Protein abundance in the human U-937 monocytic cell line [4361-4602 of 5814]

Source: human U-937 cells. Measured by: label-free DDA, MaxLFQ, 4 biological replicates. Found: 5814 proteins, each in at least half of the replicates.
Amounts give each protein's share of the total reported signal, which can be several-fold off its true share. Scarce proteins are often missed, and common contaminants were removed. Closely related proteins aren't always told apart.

| symbol | accession | protein name | share (ppm) |
| --- | --- | --- | --- |
| CTU1 | Q7Z7A3 | Cytoplasmic tRNA 2-thiolation protein 1 | 11 |
| GMFB | P60983 | Glia maturation factor beta | 11 |
| FNDC3A | Q9Y2H6 | Fibronectin type-III domain-containing protein 3A | 11 |
| RNF123 | Q5XPI4 | E3 ubiquitin-protein ligase RNF123 | 11 |
| SLC12A2 | P55011 | Solute carrier family 12 member 2 | 11 |
| PRDM2 | Q13029 | PR domain zinc finger protein 2 | 11 |
| TMEM209 | Q96SK2 | Transmembrane protein 209 | 11 |
| PIKFYVE | Q9Y2I7 | 1-phosphatidylinositol 3-phosphate 5-kinase | 11 |
| NCKIPSD | Q9NZQ3 | NCK-interacting protein with SH3 domain | 11 |
| BRF1 | Q92994 | Transcription factor IIIB 90 kDa subunit | 11 |
| ERGIC2 | Q96RQ1 | Endoplasmic reticulum-Golgi intermediate compartment protein 2 | 11 |
| NCF1/NCF1B/NCF1C | P14598 | Neutrophil cytosol factor 1 | 11 |
| SHPK | Q9UHJ6 | Sedoheptulokinase | 11 |
| STK3 | Q13188 | Serine/threonine-protein kinase 3 | 11 |
| ALG11 | Q2TAA5 | GDP-Man:Man(3)GlcNAc(2)-PP-Dol alpha-1,2-mannosyltransferase | 11 |
| FNBP4 | Q8N3X1 | Formin-binding protein 4 | 11 |
| SUN1 | O94901 | SUN domain-containing protein 1 | 11 |
| CHKA | P35790 | Choline kinase alpha | 11 |
| FOXK2 | Q01167 | Forkhead box protein K2 | 11 |
| HDGFL3 | Q9Y3E1 | Hepatoma-derived growth factor-related protein 3 | 11 |
| PVR | P15151 | Poliovirus receptor | 11 |
| SLAIN2 | Q9P270 | SLAIN motif-containing protein 2 | 11 |
| OMA1 | Q96E52 | Metalloendopeptidase OMA1, mitochondrial | 11 |
| C8orf82 | Q6P1X6 | UPF0598 protein C8orf82 | 11 |
| HSPA13 | P48723 | Heat shock 70 kDa protein 13 | 11 |
| RINT1 | Q6NUQ1 | RAD50-interacting protein 1 | 11 |
| CENPU | Q71F23 | Centromere protein U | 11 |
| MICU1 | Q9BPX6 | Calcium uptake protein 1, mitochondrial | 11 |
| INTS12 | Q96CB8 | Integrator complex subunit 12 | 11 |
| RASA2 | Q15283 | Ras GTPase-activating protein 2 | 11 |
| STAT5B | P51692 | Signal transducer and activator of transcription 5B | 11 |
| BAG4 | O95429 | BAG family molecular chaperone regulator 4 | 11 |
| RNF138 | Q8WVD3 | E3 ubiquitin-protein ligase RNF138 | 11 |
| TRAPPC2L | Q9UL33 | Trafficking protein particle complex subunit 2-like protein | 11 |
| C11orf68 | Q9H3H3 | UPF0696 protein C11orf68 | 11 |
| SIGLEC12 | Q96PQ1 | Sialic acid-binding Ig-like lectin 12 | 11 |
| ASAP1 | Q9ULH1 | Arf-GAP with SH3 domain, ANK repeat and PH domain-containing protein 1 | 11 |
| RPP38 | P78345 | Ribonuclease P protein subunit p38 | 11 |
| TOR4A | Q9NXH8 | Torsin-4A | 11 |
| FAM20B | O75063 | Glycosaminoglycan xylosylkinase | 11 |
| AFG2B | Q9BVQ7 | ATPase family gene 2 protein homolog B | 11 |
| RBM15B | Q8NDT2 | Putative RNA-binding protein 15B | 11 |
| CLCC1 | Q96S66 | Chloride channel CLIC-like protein 1 | 11 |
| HDDC3 | Q8N4P3 | Guanosine-3',5'-bis(diphosphate) 3'-pyrophosphohydrolase MESH1 | 11 |
| RAB33A | Q14088 | Ras-related protein Rab-33A | 11 |
| SYVN1 | Q86TM6 | E3 ubiquitin-protein ligase synoviolin | 11 |
| CLP1 | Q92989 | Polyribonucleotide 5'-hydroxyl-kinase Clp1 | 11 |
| VGLL4 | Q14135 | Transcription cofactor vestigial-like protein 4 | 11 |
| HPS6 | Q86YV9 | BLOC-2 complex member HPS6 | 11 |
| MED24 | O75448 | Mediator of RNA polymerase II transcription subunit 24 | 11 |
| POM121C | A8CG34 | Nuclear envelope pore membrane protein POM 121C | 11 |
| NDUFA6 | P56556 | NADH dehydrogenase [ubiquinone] 1 alpha subcomplex subunit 6 | 11 |
| MT-ND4 | P03905 | NADH-ubiquinone oxidoreductase chain 4 | 11 |
| TRAPPC4 | Q9Y296 | Trafficking protein particle complex subunit 4 | 11 |
| CTPS2 | Q9NRF8 | CTP synthase 2 | 11 |
| EMC3 | Q9P0I2 | ER membrane protein complex subunit 3 | 11 |
| NFYC | Q13952 | Nuclear transcription factor Y subunit gamma | 11 |
| VPS39 | Q96JC1 | Vam6/Vps39-like protein | 11 |
| HTRA2 | O43464 | Serine protease HTRA2, mitochondrial | 11 |
| EYA3 | Q99504 | Protein phosphatase EYA3 | 11 |
| UFSP2 | Q9NUQ7 | Ufm1-specific protease 2 | 11 |
| RTN1 | Q16799 | Reticulon-1 | 11 |
| ATE1 | O95260 | Arginyl-tRNA--protein transferase 1 | 11 |
| BLOC1S3 | Q6QNY0 | Biogenesis of lysosome-related organelles complex 1 subunit 3 | 11 |
| ERCC1 | P07992 | DNA excision repair protein ERCC-1 | 11 |
| ATP11A | P98196 | Phospholipid-transporting ATPase IH | 11 |
| PIP4K2B | P78356 | Phosphatidylinositol 5-phosphate 4-kinase type-2 beta | 11 |
| METTL9 | Q9H1A3 | Protein-L-histidine N-pros-methyltransferase | 11 |
| MED17 | Q9NVC6 | Mediator of RNA polymerase II transcription subunit 17 | 11 |
| CC2D1B | Q5T0F9 | Coiled-coil and C2 domain-containing protein 1B | 11 |
| PTPN9 | P43378 | Tyrosine-protein phosphatase non-receptor type 9 | 11 |
| CHMP5 | Q9NZZ3 | Charged multivesicular body protein 5 | 11 |
| RGS18 | Q9NS28 | Regulator of G-protein signaling 18 | 11 |
| CRACR2A | Q9BSW2 | EF-hand calcium-binding domain-containing protein 4B | 11 |
| NAA35 | Q5VZE5 | N-alpha-acetyltransferase 35, NatC auxiliary subunit | 11 |
| ITPK1 | Q13572 | Inositol-tetrakisphosphate 1-kinase | 11 |
| PLD3 | Q8IV08 | 5'-3' exonuclease PLD3 | 11 |
| CLEC3B | P05452 | Tetranectin | 11 |
| SEC11C | Q9BY50 | Signal peptidase complex catalytic subunit SEC11C | 11 |
| CDS2 | O95674 | Phosphatidate cytidylyltransferase 2 | 11 |
| KDM4A | O75164 | Lysine-specific demethylase 4A | 11 |
| KDM3A | Q9Y4C1 | Lysine-specific demethylase 3A | 11 |
| NFRKB | Q6P4R8 | Nuclear factor related to kappa-B-binding protein | 11 |
| HSD17B12 | Q53GQ0 | Very-long-chain 3-oxoacyl-CoA reductase | 11 |
| TMX4 | Q9H1E5 | Thioredoxin-related transmembrane protein 4 | 11 |
| PRKD2 | Q9BZL6 | Serine/threonine-protein kinase D2 | 11 |
| KNSTRN | Q9Y448 | Small kinetochore-associated protein | 11 |
| POLR3D | P05423 | DNA-directed RNA polymerase III subunit RPC4 | 10 |
| ZMIZ1 | Q9ULJ6 | Zinc finger MIZ domain-containing protein 1 | 10 |
| PDE6D | O43924 | Retinal rod rhodopsin-sensitive cGMP 3',5'-cyclic phosphodiesterase subunit delta | 10 |
| CHUK | O15111 | Inhibitor of nuclear factor kappa-B kinase subunit alpha | 10 |
| CARD9 | Q9H257 | Caspase recruitment domain-containing protein 9 | 10 |
| UBP1 | Q9NZI7 | Upstream-binding protein 1 | 10 |
| SMG7 | Q92540 | Nonsense-mediated mRNA decay factor SMG7 | 10 |
| TMEM11 | P17152 | Transmembrane protein 11, mitochondrial | 10 |
| CERS6 | Q6ZMG9 | Ceramide synthase 6 | 10 |
| FBXO4 | Q9UKT5 | F-box only protein 4 | 10 |
| ZNF830 | Q96NB3 | Zinc finger protein 830 | 10 |
| RMND5A | Q9H871 | E3 ubiquitin-protein transferase RMND5A | 10 |
| CHRAC1 | Q9NRG0 | Chromatin accessibility complex protein 1 | 10 |
| ARMH3 | Q5T2E6 | Armadillo-like helical domain-containing protein 3 | 10 |
| NR3C1 | P04150 | Glucocorticoid receptor | 10 |
| FAP | Q12884 | Prolyl endopeptidase FAP | 10 |
| KLHDC4 | Q8TBB5 | Kelch domain-containing protein 4 | 10 |
| POTEE | Q6S8J3 | POTE ankyrin domain family member E | 10 |
| EOGT | Q5NDL2 | EGF domain-specific O-linked N-acetylglucosamine transferase | 10 |
| TRAPPC13 | A5PLN9 | Trafficking protein particle complex subunit 13 | 10 |
| TCF20 | Q9UGU0 | Transcription factor 20 | 10 |
| MCTP2 | Q6DN12 | Multiple C2 and transmembrane domain-containing protein 2 | 10 |
| DGCR8 | Q8WYQ5 | Microprocessor complex subunit DGCR8 | 10 |
| ECE1 | P42892 | Endothelin-converting enzyme 1 | 10 |
| TAF10 | Q12962 | Transcription initiation factor TFIID subunit 10 | 10 |
| ANKMY2 | Q8IV38 | Ankyrin repeat and MYND domain-containing protein 2 | 10 |
| C15orf39 | Q6ZRI6 | Uncharacterized protein C15orf39 | 10 |
| MED20 | Q9H944 | Mediator of RNA polymerase II transcription subunit 20 | 10 |
| CLSPN | Q9HAW4 | Claspin | 10 |
| DHX57 | Q6P158 | Putative ATP-dependent RNA helicase DHX57 | 10 |
| MED25 | Q71SY5 | Mediator of RNA polymerase II transcription subunit 25 | 10 |
| PITPNC1 | Q9UKF7 | Cytoplasmic phosphatidylinositol transfer protein 1 | 10 |
| MPV17 | P39210 | Mitochondrial inner membrane protein Mpv17 | 10 |
| PHACTR3 | Q96KR7 | Phosphatase and actin regulator 3 | 10 |
| PYCR3 | Q53H96 | Pyrroline-5-carboxylate reductase 3 | 10 |
| MPC2 | O95563 | Mitochondrial pyruvate carrier 2 | 10 |
| POGK | Q9P215 | Pogo transposable element with KRAB domain | 10 |
| CEBPG | P53567 | CCAAT/enhancer-binding protein gamma | 10 |
| MINPP1 | Q9UNW1 | Multiple inositol polyphosphate phosphatase 1 | 10 |
| TOMM7 | Q9P0U1 | Mitochondrial import receptor subunit TOM7 homolog | 10 |
| TUBA8 | Q9NY65 | Tubulin alpha-8 chain | 10 |
| MGRN1 | O60291 | E3 ubiquitin-protein ligase MGRN1 | 10 |
| STRIP1 | Q5VSL9 | Striatin-interacting protein 1 | 10 |
| GLMP | Q8WWB7 | Glycosylated lysosomal membrane protein | 10 |
| ALG13 | Q9NP73 | UDP-N-acetylglucosamine transferase subunit ALG13 | 10 |
| MIS12 | Q9H081 | Protein MIS12 homolog | 10 |
| UBIAD1 | Q9Y5Z9 | UbiA prenyltransferase domain-containing protein 1 | 10 |
| IFRD2 | Q12894 | Interferon-related developmental regulator 2 | 10 |
| ZMYM2 | Q9UBW7 | Zinc finger MYM-type protein 2 | 10 |
| HIGD1A | Q9Y241 | HIG1 domain family member 1A, mitochondrial | 10 |
| ZCCHC17 | Q9NP64 | Zinc finger CCHC domain-containing protein 17 | 10 |
| SKP2 | Q13309 | S-phase kinase-associated protein 2 | 10 |
| METTL14 | Q9HCE5 | N(6)-adenosine-methyltransferase non-catalytic subunit METTL14 | 10 |
| USP28 | Q96RU2 | Ubiquitin carboxyl-terminal hydrolase 28 | 10 |
| CNNM3 | Q8NE01 | Metal transporter CNNM3 | 10 |
| DMAC1 | Q96GE9 | Distal membrane-arm assembly complex protein 1 | 10 |
| LAMTOR2 | Q9Y2Q5 | Ragulator complex protein LAMTOR2 | 10 |
| ZKSCAN1 | P17029 | Zinc finger protein with KRAB and SCAN domains 1 | 10 |
| KIF21A | Q7Z4S6 | Kinesin-like protein KIF21A | 10 |
| ITSN1 | Q15811 | Intersectin-1 | 10 |
| CEPT1 | Q9Y6K0 | Choline/ethanolaminephosphotransferase 1 | 10 |
| EEF1A2 | Q05639 | Elongation factor 1-alpha 2 | 10 |
| FERMT1 | Q9BQL6 | Fermitin family homolog 1 | 10 |
| C1orf198 | Q9H425 | Uncharacterized protein C1orf198 | 9.9 |
| PMF1 | Q6P1K2 | Polyamine-modulated factor 1 | 9.9 |
| IL1RAP | Q9NPH3 | Interleukin-1 receptor accessory protein | 9.9 |
| TTI2 | Q6NXR4 | TELO2-interacting protein 2 | 9.9 |
| NOCT | Q9UK39 | Nocturnin | 9.9 |
| PIBF1 | Q8WXW3 | Progesterone-induced-blocking factor 1 | 9.9 |
| NKAP | Q8N5F7 | NF-kappa-B-activating protein | 9.9 |
| SKA3 | Q8IX90 | Spindle and kinetochore-associated protein 3 | 9.9 |
| KDM4B | O94953 | Lysine-specific demethylase 4B | 9.9 |
| TSSC4 | Q9Y5U2 | U5 small nuclear ribonucleoprotein TSSC4 | 9.8 |
| APOO | Q9BUR5 | MICOS complex subunit MIC26 | 9.8 |
| MIER1 | Q8N108 | Mesoderm induction early response protein 1 | 9.8 |
| WASH3P/WASH2P/WASHC1 | C4AMC7 | Putative WAS protein family homolog 3 | 9.8 |
| TSEN34 | Q9BSV6 | tRNA-splicing endonuclease subunit Sen34 | 9.8 |
| TYW1/TYW1B | Q9NV66 | S-adenosyl-L-methionine-dependent tRNA 4-demethylwyosine synthase TYW1 | 9.8 |
| SCFD2 | Q8WU76 | Sec1 family domain-containing protein 2 | 9.8 |
| JUND | P17535 | Transcription factor JunD | 9.8 |
| SETD7 | Q8WTS6 | Histone-lysine N-methyltransferase SETD7 | 9.8 |
| MROH1 | Q8NDA8 | Maestro heat-like repeat-containing protein family member 1 | 9.8 |
| MID1IP1 | Q9NPA3 | Mid1-interacting protein 1 | 9.8 |
| MAN1B1 | Q9UKM7 | Endoplasmic reticulum mannosyl-oligosaccharide 1,2-alpha-mannosidase | 9.8 |
| MRPL54 | Q6P161 | Large ribosomal subunit protein mL54 | 9.8 |
| DDX11 | Q96FC9 | ATP-dependent DNA helicase DDX11 | 9.8 |
| HIRA | P54198 | Protein HIRA | 9.7 |
| AZI2 | Q9H6S1 | 5-azacytidine-induced protein 2 | 9.7 |
| SHPRH | Q149N8 | E3 ubiquitin-protein ligase SHPRH | 9.7 |
| NMNAT1 | Q9HAN9 | Nicotinamide/nicotinic acid mononucleotide adenylyltransferase 1 | 9.7 |
| LPCAT3 | Q6P1A2 | Lysophospholipid acyltransferase 5 | 9.7 |
| FLCN | Q8NFG4 | Folliculin | 9.7 |
| INTS8 | Q75QN2 | Integrator complex subunit 8 | 9.7 |
| STRN3 | Q13033 | Striatin-3 | 9.7 |
| KLC4 | Q9NSK0 | Kinesin light chain 4 | 9.7 |
| C1orf52 | Q8N6N3 | UPF0690 protein C1orf52 | 9.7 |
| QPRT | Q15274 | Nicotinate-nucleotide pyrophosphorylase [carboxylating] | 9.7 |
| ZC3H7B | Q9UGR2 | Zinc finger CCCH domain-containing protein 7B | 9.7 |
| HPS3 | Q969F9 | BLOC-2 complex member HPS3 | 9.7 |
| MELTF | P08582 | Melanotransferrin | 9.7 |
| NARS | K7ENF0 |  | 9.7 |
| STX10 | O60499 | Syntaxin-10 | 9.6 |
| SPPL2A | Q8TCT8 | Signal peptide peptidase-like 2A | 9.6 |
| A6NP81 | A6NP81 |  | 9.6 |
| BLMH | Q13867 | Bleomycin hydrolase | 9.6 |
| UQCC2 | Q9BRT2 | Ubiquinol-cytochrome c reductase complex assembly factor 2 | 9.6 |
| TFEB | P19484 | Transcription factor EB | 9.6 |
| ACOT11 | Q8WXI4 | Acyl-coenzyme A thioesterase 11 | 9.6 |
| L3MBTL2 | Q969R5 | Lethal(3)malignant brain tumor-like protein 2 | 9.6 |
| MEF2D | Q14814 | Myocyte-specific enhancer factor 2D | 9.6 |
| FDX1 | P10109 | Adrenodoxin, mitochondrial | 9.6 |
| LILRA2 | Q8N149 | Leukocyte immunoglobulin-like receptor subfamily A member 2 | 9.6 |
| INSR | P06213 | Insulin receptor | 9.6 |
| MED29 | Q9NX70 | Mediator of RNA polymerase II transcription subunit 29 | 9.6 |
| NUB1 | Q9Y5A7 | NEDD8 ultimate buster 1 | 9.6 |
| TSEN15 | Q8WW01 | tRNA-splicing endonuclease subunit Sen15 | 9.5 |
| FLVCR1 | Q9Y5Y0 | Choline/ethanolamine transporter FLVCR1 | 9.5 |
| GOLM2 | Q6P4E1 | Protein GOLM2 | 9.5 |
| CMC1 | Q7Z7K0 | COX assembly mitochondrial protein homolog | 9.5 |
| TRIM59 | Q8IWR1 | Tripartite motif-containing protein 59 | 9.5 |
| CHAC2 | Q8WUX2 | Glutathione-specific gamma-glutamylcyclotransferase 2 | 9.5 |
| ZNF460 | Q14592 | Zinc finger protein 460 | 9.5 |
| ETNK1 | Q9HBU6 | Ethanolamine kinase 1 | 9.5 |
| CHMP3 | Q9Y3E7 | Charged multivesicular body protein 3 | 9.5 |
| MGMT | P16455 | Methylated-DNA--protein-cysteine methyltransferase | 9.5 |
| TMEM63A | O94886 | Mechanosensitive cation channel TMEM63A | 9.5 |
| EI24 | O14681 | Etoposide-induced protein 2.4 homolog | 9.5 |
| WDR37 | Q9Y2I8 | WD repeat-containing protein 37 | 9.4 |
| MED27 | Q6P2C8 | Mediator of RNA polymerase II transcription subunit 27 | 9.4 |
| PDPK1/PDPK2P | O15530 | 3-phosphoinositide-dependent protein kinase 1 | 9.4 |
| GOLGA7 | Q7Z5G4 | Golgin subfamily A member 7 | 9.4 |
| CLTCL1 | P53675 | Clathrin heavy chain 2 | 9.4 |
| VPS50 | Q96JG6 | Syndetin | 9.4 |
| NQO2 | P16083 | Ribosyldihydronicotinamide dehydrogenase [quinone] | 9.4 |
| AP1G2 | O75843 | AP-1 complex subunit gamma-like 2 | 9.4 |
| SNRK | Q9NRH2 | SNF-related serine/threonine-protein kinase | 9.4 |
| LRCH1 | Q9Y2L9 | Leucine-rich repeat and calponin homology domain-containing protein 1 | 9.4 |
| MAP3K4 | Q9Y6R4 | Mitogen-activated protein kinase kinase kinase 4 | 9.3 |
| KAT2A | Q92830 | Histone acetyltransferase KAT2A | 9.3 |
| VHL | P40337 | von Hippel-Lindau disease tumor suppressor | 9.3 |
| GNG2 | P59768 | Guanine nucleotide-binding protein G(I)/G(S)/G(O) subunit gamma-2 | 9.3 |
| DCP2 | Q8IU60 | m7GpppN-mRNA hydrolase | 9.3 |
| TLR7 | Q9NYK1 | Toll-like receptor 7 | 9.3 |
| SLC25A32 | Q9H2D1 | Solute carrier family 25 member 32 | 9.3 |
| TRMT11 | Q7Z4G4 | tRNA (guanine(10)-N(2))-methyltransferase TRMT11 | 9.3 |
| RBBP9 | O75884 | Serine hydrolase RBBP9 | 9.3 |
| LRRC41 | Q15345 | Leucine-rich repeat-containing protein 41 | 9.3 |
| PPFIA3 | O75145 | Liprin-alpha-3 | 9.3 |
| ZHX2 | Q9Y6X8 | Zinc fingers and homeoboxes protein 2 | 9.3 |
| ELP5 | Q8TE02 | Elongator complex protein 5 | 9.3 |
| TMEM160 | Q9NX00 | Transmembrane protein 160 | 9.3 |
| PSMB9 | P28065 | Proteasome subunit beta type-9 | 9.3 |
| ARHGAP18 | Q8N392 | Rho GTPase-activating protein 18 | 9.3 |
| CHPF2 | Q9P2E5 | Chondroitin sulfate glucuronyltransferase | 9.2 |
| CHCHD5 | Q9BSY4 | Coiled-coil-helix-coiled-coil-helix domain-containing protein 5 | 9.2 |